## Bacillus subtilis ylbH (Putative rRNA methyltransferase YlbH)

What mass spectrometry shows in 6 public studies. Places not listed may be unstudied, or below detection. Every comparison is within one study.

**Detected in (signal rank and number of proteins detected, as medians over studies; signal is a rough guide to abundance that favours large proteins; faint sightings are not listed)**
* cultured cells  #980 of 1700 (5 studies, 720 to 1200)

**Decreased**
* Bacillus subtilis PY79 wild-type cells | 3% ethanol (60 min) vs untreated | 1.7-fold (n=3)
* Bacillus subtilis PY79 cells with clean deletion of rsbRA-rsbS and all other stressosome components | 3% ethanol (60 min) vs untreated, in stressosome deletion strain | 1.7-fold (n=3)
* Bacillus subtilis PY79 cells with stop codons in rsbRA and rsbS and deletion of other stressosome components | 3% ethanol (60 min) vs untreated, in rsbRA/rsbS stop-codon strain | 1.8-fold (n=3)
* pellicle biofilm of Bacillus subtilis NCIB 3610 | 20 h vs 8 h of biofilm growth | 1.7-fold (n=3)
* pellicle biofilm of Bacillus subtilis NCIB 3610 | 32 h vs 8 h of biofilm growth | 1.8-fold (n=3)